Title: Enoyl-CoA delta isomerase 1 (ECI1), Chlorocebus sabaeus

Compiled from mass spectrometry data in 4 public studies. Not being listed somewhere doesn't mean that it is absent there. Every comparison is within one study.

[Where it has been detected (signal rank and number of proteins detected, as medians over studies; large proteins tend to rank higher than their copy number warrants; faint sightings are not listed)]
* Vero E6 cells (Chlorocebus sabaeus with Severe acute respiratory syndrome coronavirus 2): rank 1100 of 4400 (3 studies, 960 to 1500)
* COS-7 cells: rank 1800 of 7900 (1 study)
* Vero E6 cells: rank 1500 of 5100 (2 studies, 1400 to 1600)